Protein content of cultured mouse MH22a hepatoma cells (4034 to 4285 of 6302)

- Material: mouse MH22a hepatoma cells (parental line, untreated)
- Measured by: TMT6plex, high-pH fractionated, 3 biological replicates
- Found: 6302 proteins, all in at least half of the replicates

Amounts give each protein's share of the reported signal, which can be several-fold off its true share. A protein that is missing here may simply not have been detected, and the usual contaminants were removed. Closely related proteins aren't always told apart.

4034. Arf5 — 47 ppm
4035. Epn2 — 47 ppm
4036. Tceb1 — 47 ppm
4037. Naa10 — 47 ppm
4038. Tmem9b — 47 ppm
4039. Ecd — 47 ppm
4040. Pkn1 — 47 ppm
4041. Arpc5l — 46 ppm
4042. Mgme1 — 46 ppm
4043. Orc5 — 46 ppm
4044. Lyrm4 — 46 ppm
4045. Clcn5 — 46 ppm
4046. Tpmt — 46 ppm
4047. Pdcd10 — 46 ppm
4048. Clp1 — 46 ppm
4049. H2-K1 — 46 ppm
4050. Alas1 — 46 ppm
4051. Znrd2 — 46 ppm
4052. Imp3 — 46 ppm
4053. Ppp1r12c — 46 ppm
4054. Pawr — 46 ppm
4055. Cntrob — 46 ppm
4056. Pkp4 — 46 ppm
4057. Wdr53 — 46 ppm
4058. Pms2 — 46 ppm
4059. Ercc5 — 46 ppm
4060. Fbxo2 — 46 ppm
4061. Ubxn6 — 46 ppm
4062. Srp14 — 46 ppm
4063. Pank4 — 46 ppm
4064. Thtpa — 46 ppm
4065. Bola3 — 46 ppm
4066. Sec22a — 46 ppm
4067. Szt2 — 46 ppm
4068. Sar1a — 46 ppm
4069. Sqstm1 — 46 ppm
4070. Mtr — 46 ppm
4071. Arl6ip4 — 46 ppm
4072. Prdm2 — 46 ppm
4073. Ccnb2 — 46 ppm
4074. Paox — 45 ppm
4075. Prr11 — 45 ppm
4076. Alkbh7 — 45 ppm
4077. Apbb2 — 45 ppm
4078. Mast4 — 45 ppm
4079. Atg2a — 45 ppm
4080. Pdcl — 45 ppm
4081. Snrpf — 45 ppm
4082. Gpcpd1 — 45 ppm
4083. Tbc1d4 — 45 ppm
4084. Commd4 — 45 ppm
4085. Icam1 — 45 ppm
4086. Meaf6 — 45 ppm
4087. Mrpl58 — 45 ppm
4088. Atf7ip — 45 ppm
4089. Npm3 — 45 ppm
4090. Cops6 — 45 ppm
4091. Smg5 — 45 ppm
4092. Mocos — 45 ppm
4093. Yes1 — 45 ppm
4094. Soat1 — 45 ppm
4095. Crlf1 — 45 ppm
4096. Ccnyl1 — 45 ppm
4097. Gla — 45 ppm
4098. Zc2hc1a — 45 ppm
4099. Znf652 — 45 ppm
4100. Tia1 — 45 ppm
4101. Tor1b — 45 ppm
4102. Use1 — 45 ppm
4103. Ankrd11 — 45 ppm
4104. Lsm3 — 45 ppm
4105. Clk1 — 45 ppm
4106. Ecsit — 45 ppm
4107. Mtpap — 45 ppm
4108. Cwc25 — 45 ppm
4109. Usp37 — 45 ppm
4110. Tbc1d2 — 45 ppm
4111. Avl9 — 45 ppm
4112. Jpt1 — 45 ppm
4113. Stk25 — 45 ppm
4114. Tab3 — 45 ppm
4115. Ctsh — 45 ppm
4116. Ppp4r3b — 44 ppm
4117. Brms1l — 44 ppm
4118. Cutc — 44 ppm
4119. Lpgat1 — 44 ppm
4120. Aurkb — 44 ppm
4121. Adat1 — 44 ppm
4122. Bclaf3 — 44 ppm
4123. Pja2 — 44 ppm
4124. Dpcd — 44 ppm
4125. Firrm — 44 ppm
4126. Tamm41 — 44 ppm
4127. Men1 — 44 ppm
4128. Cox4i2 — 44 ppm
4129. Stx11 — 44 ppm
4130. Nedd1 — 44 ppm
4131. Cops7b — 44 ppm
4132. Tcp11l1 — 44 ppm
4133. Tnrc18 — 44 ppm
4134. Cldnd1 — 44 ppm
4135. Pex5 — 44 ppm
4136. Sin3b — 44 ppm
4137. Rad51b — 44 ppm
4138. Zkscan1 — 44 ppm
4139. Ndufb10 — 44 ppm
4140. Scamp1 — 44 ppm
4141. Fam83g — 44 ppm
4142. Mcoln1 — 44 ppm
4143. Rtn4ip1 — 44 ppm
4144. Znf654 — 43 ppm
4145. Stam2 — 43 ppm
4146. Epg5 — 43 ppm
4147. Sap130 — 43 ppm
4148. Fnta — 43 ppm
4149. Hlcs — 43 ppm
4150. Arfip1 — 43 ppm
4151. Slc20a1 — 43 ppm
4152. Dcaf15 — 43 ppm
4153. Raph1 — 43 ppm
4154. Arrb2 — 43 ppm
4155. Ndufaf5 — 43 ppm
4156. Cdca7l — 43 ppm
4157. Itgb2 — 43 ppm
4158. Tom1 — 43 ppm
4159. Lrsam1 — 43 ppm
4160. Cyp2s1 — 43 ppm
4161. Clcn7 — 43 ppm
4162. Cox6b1 — 43 ppm
4163. Ric8a — 43 ppm
4164. Blm — 43 ppm
4165. Skp2 — 43 ppm
4166. Xxylt1 — 43 ppm
4167. Sqle — 43 ppm
4168. Znf277 — 43 ppm
4169. Pfkfb3 — 43 ppm
4170. Trappc2 — 43 ppm
4171. Hars2 — 43 ppm
4172. Taf5l — 43 ppm
4173. Fbxw9 — 43 ppm
4174. Mtmr14 — 43 ppm
4175. Nup43 — 43 ppm
4176. Gabpb1 — 43 ppm
4177. Ano1 — 43 ppm
4178. Tamalin — 43 ppm
4179. Pdcd2 — 43 ppm
4180. Hycc1 — 43 ppm
4181. Paxbp1 — 42 ppm
4182. Arhgap22 — 42 ppm
4183. Dtnbp1 — 42 ppm
4184. Ndufb8 — 42 ppm
4185. Csrp2bp — 42 ppm
4186. Spg21 — 42 ppm
4187. Slc7a6 — 42 ppm
4188. Hsd17b7 — 42 ppm
4189. Mcam — 42 ppm
4190. Ap5s1 — 42 ppm
4191. Mrpl19 — 42 ppm
4192. Cnot8 — 42 ppm
4193. Kdm4a — 42 ppm
4194. Lsr — 42 ppm
4195. Szrd1 — 42 ppm
4196. Mrps11 — 42 ppm
4197. Msi2 — 42 ppm
4198. Trappc1 — 42 ppm
4199. Rabggtb — 42 ppm
4200. Cryl1 — 42 ppm
4201. Pnisr — 42 ppm
4202. Phf10 — 42 ppm
4203. Nudt4 — 42 ppm
4204. Psen1 — 42 ppm
4205. Lias — 42 ppm
4206. Homer3 — 42 ppm
4207. Tnrc6a — 42 ppm
4208. Uqcc2 — 42 ppm
4209. Atp5mg — 42 ppm
4210. Dusp12 — 42 ppm
4211. Ecm1 — 42 ppm
4212. Apobec3 — 42 ppm
4213. Six4 — 42 ppm
4214. Sulf2 — 42 ppm
4215. Dennd5a — 41 ppm
4216. Mknk1 — 41 ppm
4217. Mrps17 — 41 ppm
4218. Hmha1 — 41 ppm
4219. Mapk9 — 41 ppm
4220. Wtap — 41 ppm
4221. Atf1 — 41 ppm
4222. Decr2 — 41 ppm
4223. Prkacb — 41 ppm
4224. Prmt6 — 41 ppm
4225. Hint2 — 41 ppm
4226. Bcor — 41 ppm
4227. Nit1 — 41 ppm
4228. D630045J12Rik — 41 ppm
4229. Srp19 — 41 ppm
4230. Pkp2 — 41 ppm
4231. Arl8b — 41 ppm
4232. Uckl1 — 41 ppm
4233. Fbxo6 — 41 ppm
4234. Acox1 — 41 ppm
4235. Mtmr9 — 41 ppm
4236. Tmem201 — 41 ppm
4237. Fdxacb1 — 41 ppm
4238. Bloc1s3 — 41 ppm
4239. Bptf — 41 ppm
4240. Brat1 — 41 ppm
4241. Xrcc1 — 41 ppm
4242. Akr1b8 — 41 ppm
4243. Mvp — 41 ppm
4244. Ptcd1 — 41 ppm
4245. Zfp948 — 41 ppm
4246. Chmp5 — 41 ppm
4247. Dvl2 — 41 ppm
4248. Stambpl1 — 41 ppm
4249. Ptpn9 — 41 ppm
4250. Retreg1 — 41 ppm
4251. Tmed3 — 41 ppm
4252. Rtkn — 41 ppm
4253. Dctpp1 — 41 ppm
4254. Mapk12 — 41 ppm
4255. Cox7a2l — 40 ppm
4256. Pigb — 40 ppm
4257. Smap1 — 40 ppm
4258. Nop53 — 40 ppm
4259. Fam162a — 40 ppm
4260. Rpp25 — 40 ppm
4261. Cactin — 40 ppm
4262. Elmsan1 — 40 ppm
4263. Ndufv3 — 40 ppm
4264. Pou2f1 — 40 ppm
4265. Sh3kbp1 — 40 ppm
4266. Alg13 — 40 ppm
4267. Ahr — 40 ppm
4268. Nrbp1 — 40 ppm
4269. Gabarapl2 — 40 ppm
4270. Cpap — 40 ppm
4271. Heg1 — 40 ppm
4272. Mrps18a — 40 ppm
4273. Apoe — 40 ppm
4274. Gpx7 — 40 ppm
4275. Tom1l2 — 40 ppm
4276. Itga5 — 40 ppm
4277. Scyl3 — 40 ppm
4278. Ice1 — 40 ppm
4279. Hs1bp3 — 40 ppm
4280. Akr1e2 — 40 ppm
4281. Os9 — 40 ppm
4282. Elf2 — 40 ppm
4283. Zscan26 — 40 ppm
4284. Nenf — 40 ppm
4285. Secisbp2 — 40 ppm